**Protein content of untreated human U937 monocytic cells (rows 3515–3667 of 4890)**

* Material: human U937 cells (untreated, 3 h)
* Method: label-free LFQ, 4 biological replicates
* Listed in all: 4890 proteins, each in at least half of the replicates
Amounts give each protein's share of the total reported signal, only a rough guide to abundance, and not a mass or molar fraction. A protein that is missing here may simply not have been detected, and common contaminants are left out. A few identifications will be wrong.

3515. ANKLE2 [Q86XL3]: 14 ppm
3516. MYH10 [P35580]: 14 ppm
3517. SHKBP1 [Q8TBC3]: 14 ppm, found in 3 of 4
3518. CNOT2 [Q9NZN8]: 14 ppm
3519. LSM1 [O15116]: 14 ppm
3520. SLC39A10 [Q9ULF5]: 14 ppm
3521. ACADS [P16219]: 14 ppm
3522. CFAP20 [Q9Y6A4]: 14 ppm
3523. ROMO1 [P60602]: 14 ppm
3524. VPS36 [Q86VN1]: 14 ppm
3525. VPS72 [Q15906]: 14 ppm
3526. GABARAPL2 [P60520]: 14 ppm
3527. MARS2 [Q96GW9]: 14 ppm
3528. MIOS [Q9NXC5]: 14 ppm
3529. SKA1 [Q96BD8]: 14 ppm, found in 3 of 4
3530. PPP1R2/PPP1R2B [P41236]: 14 ppm
3531. EML3 [Q32P44]: 14 ppm
3532. MIA2 [Q96PC5]: 14 ppm, found in 3 of 4
3533. HACD2 [Q6Y1H2]: 14 ppm
3534. FRMPD3 [Q5JV73]: 14 ppm, found in 3 of 4
3535. PI4K2A [Q9BTU6]: 14 ppm
3536. HNMT [P50135]: 14 ppm
3537. NCOR2 [Q9Y618]: 14 ppm
3538. NOP9 [Q86U38]: 14 ppm
3539. KIFBP [Q96EK5]: 14 ppm
3540. TIMM29 [Q9BSF4]: 14 ppm, found in 3 of 4
3541. ACSL5 [Q9ULC5]: 14 ppm
3542. TTC9C [Q8N5M4]: 14 ppm
3543. YARS2 [Q9Y2Z4]: 14 ppm, found in 3 of 4
3544. TAF10 [Q12962]: 14 ppm
3545. RAP2B [P61225]: 14 ppm
3546. PURB [Q96QR8]: 14 ppm, found in 3 of 4
3547. ZNF106 [Q9H2Y7]: 14 ppm, found in 3 of 4
3548. LSM14B [Q9BX40]: 14 ppm
3549. UBE2L6 [O14933]: 14 ppm
3550. GADD45GIP1 [Q8TAE8]: 14 ppm, found in 3 of 4
3551. TEX264 [Q9Y6I9]: 14 ppm, found in 3 of 4
3552. DCTN4 [Q9UJW0]: 14 ppm, found in 3 of 4
3553. AP1S2 [P56377]: 14 ppm, found in 3 of 4
3554. C15orf39 [Q6ZRI6]: 14 ppm
3555. FIGNL1 [Q6PIW4]: 14 ppm, found in 3 of 4
3556. ABHD11 [Q8NFV4]: 14 ppm
3557. EXOC8 [Q8IYI6]: 14 ppm
3558. CTU1 [Q7Z7A3]: 14 ppm
3559. COQ8A [Q8NI60]: 14 ppm
3560. FOXJ3 [Q9UPW0]: 14 ppm, found in 3 of 4
3561. INPP5B [P32019]: 14 ppm, found in 3 of 4
3562. HS2ST1 [Q7LGA3]: 14 ppm
3563. NSMCE2 [Q96MF7]: 14 ppm
3564. RAF1 [P04049]: 14 ppm
3565. LRRFIP2 [Q9Y608]: 14 ppm, found in 3 of 4
3566. NFKB2 [Q00653]: 14 ppm, found in 3 of 4
3567. SMAP1 [Q8IYB5]: 14 ppm
3568. CDC16 [Q13042]: 14 ppm
3569. CUEDC2 [Q9H467]: 14 ppm
3570. CASP8 [Q14790]: 14 ppm, found in 2 of 4
3571. MED18 [Q9BUE0]: 14 ppm
3572. EMC2 [Q15006]: 14 ppm
3573. CEBPG [P53567]: 14 ppm, found in 3 of 4
3574. PANK4 [Q9NVE7]: 14 ppm
3575. NPEPL1 [Q8NDH3]: 14 ppm
3576. CHKA [P35790]: 14 ppm
3577. COMMD5 [Q9GZQ3]: 14 ppm
3578. DPH5 [Q9H2P9]: 14 ppm
3579. DCTN6 [O00399]: 14 ppm
3580. RPAP1 [Q9BWH6]: 14 ppm
3581. POLR2G [P62487]: 14 ppm
3582. SMYD3 [Q9H7B4]: 14 ppm
3583. SIPA1 [Q96FS4]: 14 ppm, found in 3 of 4
3584. UACA [Q9BZF9]: 13 ppm, found in 3 of 4
3585. EIPR1 [Q53HC9]: 13 ppm
3586. UBFD1 [O14562]: 13 ppm
3587. MRPS35 [P82673]: 13 ppm
3588. CBX4 [O00257]: 13 ppm, found in 3 of 4
3589. ACYP2 [P14621]: 13 ppm
3590. SETD7 [Q8WTS6]: 13 ppm
3591. PEX3 [P56589]: 13 ppm, found in 3 of 4
3592. MRPL43 [Q8N983]: 13 ppm
3593. GOLPH3L [Q9H4A5]: 13 ppm
3594. WARS2 [Q9UGM6]: 13 ppm
3595. TXNL4A [P83876]: 13 ppm
3596. SPI1 [P17947]: 13 ppm
3597. RTCA [O00442]: 13 ppm
3598. DDX51 [Q8N8A6]: 13 ppm, found in 3 of 4
3599. PPP1R21 [Q6ZMI0]: 13 ppm
3600. MON2 [Q7Z3U7]: 13 ppm
3601. IRAK4 [Q9NWZ3]: 13 ppm
3602. RALBP1 [Q15311]: 13 ppm
3603. VTI1B [Q9UEU0]: 13 ppm
3604. AKAP17A [Q02040]: 13 ppm, found in 3 of 4
3605. TNPO2 [O14787]: 13 ppm
3606. CHD3 [Q12873]: 13 ppm, found in 3 of 4
3607. GEMIN6 [Q8WXD5]: 13 ppm, found in 3 of 4
3608. MAPK3 [P27361]: 13 ppm
3609. DHX57 [Q6P158]: 13 ppm, found in 3 of 4
3610. UBE2J1 [Q9Y385]: 13 ppm, found in 3 of 4
3611. QSOX2 [Q6ZRP7]: 13 ppm
3612. MTR [Q99707]: 13 ppm, found in 3 of 4
3613. PROCR [Q9UNN8]: 13 ppm
3614. OSTC [Q9NRP0]: 13 ppm, found in 3 of 4
3615. FUCA1 [P04066]: 13 ppm
3616. IRAK1 [P51617]: 13 ppm, found in 3 of 4
3617. ALKBH5 [Q6P6C2]: 13 ppm, found in 3 of 4
3618. CEBPB [P17676]: 13 ppm
3619. SLC39A3 [Q9BRY0]: 13 ppm, found in 3 of 4
3620. CYB5R1 [Q9UHQ9]: 13 ppm
3621. LDAH [Q9H6V9]: 13 ppm
3622. UBE2G1 [P62253]: 13 ppm
3623. ATRIP [Q8WXE1]: 13 ppm, found in 2 of 4
3624. NARS2 [Q96I59]: 13 ppm, found in 3 of 4
3625. ERGIC1 [Q969X5]: 13 ppm
3626. CETN2 [P41208]: 13 ppm, found in 3 of 4
3627. PHYH [O14832]: 13 ppm
3628. RNF13 [O43567]: 13 ppm, found in 3 of 4
3629. INTS7 [Q9NVH2]: 13 ppm
3630. DENND4A [Q7Z401]: 13 ppm
3631. DDX31 [Q9H8H2]: 13 ppm
3632. WDR91 [A4D1P6]: 13 ppm
3633. ERC1 [Q8IUD2]: 13 ppm
3634. SLMAP [Q14BN4]: 13 ppm, found in 3 of 4
3635. MSH3 [P20585]: 13 ppm, found in 3 of 4
3636. TNFAIP8L2 [Q6P589]: 13 ppm, found in 3 of 4
3637. CHD8 [Q9HCK8]: 13 ppm
3638. WIPI2 [Q9Y4P8]: 13 ppm
3639. CDK12 [Q9NYV4]: 13 ppm
3640. FOXP1 [Q9H334]: 13 ppm
3641. PPP2R5A [Q15172]: 13 ppm
3642. OVCA2 [Q8WZ82]: 13 ppm, found in 3 of 4
3643. GNG12 [Q9UBI6]: 13 ppm, found in 3 of 4
3644. PVR [P15151]: 13 ppm
3645. SS18 [Q15532]: 13 ppm, found in 3 of 4
3646. UTP25 [Q68CQ4]: 13 ppm
3647. RABIF [P47224]: 13 ppm, found in 3 of 4
3648. COX20 [Q5RI15]: 13 ppm
3649. GNG7 [O60262]: 13 ppm
3650. SEPTIN8 [Q92599]: 13 ppm
3651. CLCN7 [P51798]: 13 ppm
3652. MRPS18B [Q9Y676]: 13 ppm, found in 3 of 4
3653. AGK [Q53H12]: 13 ppm
3654. TJP2 [Q9UDY2]: 13 ppm, found in 3 of 4
3655. GAMT [Q14353]: 13 ppm, found in 3 of 4
3656. CIAO3 [Q9H6Q4]: 13 ppm, found in 2 of 4
3657. MLLT1 [Q03111]: 13 ppm
3658. ARIH2 [O95376]: 13 ppm, found in 3 of 4
3659. NSL1 [Q96IY1]: 13 ppm, found in 2 of 4
3660. PPIL3 [Q9H2H8]: 13 ppm, found in 3 of 4
3661. PRNP [P04156]: 13 ppm, found in 3 of 4
3662. MED17 [Q9NVC6]: 13 ppm
3663. ZNF146 [Q15072]: 13 ppm
3664. UFSP2 [Q9NUQ7]: 13 ppm, found in 3 of 4
3665. CD58 [P19256]: 13 ppm, found in 3 of 4
3666. TUBB2B [Q9BVA1]: 13 ppm, found in 3 of 4
3667. ORC4 [O43929]: 13 ppm